# Oryza sativa Os03g0157600, Os03g0157600 protein

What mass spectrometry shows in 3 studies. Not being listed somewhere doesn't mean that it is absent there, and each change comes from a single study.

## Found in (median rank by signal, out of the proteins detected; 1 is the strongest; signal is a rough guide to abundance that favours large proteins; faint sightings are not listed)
seed  #1700 of 6000 (1 study)
leaf  #4500 of 7500 (3 studies, 4100 to 5300)

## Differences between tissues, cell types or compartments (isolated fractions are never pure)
seed vs leaf — Oryza sativa — 5.2× higher (n=3)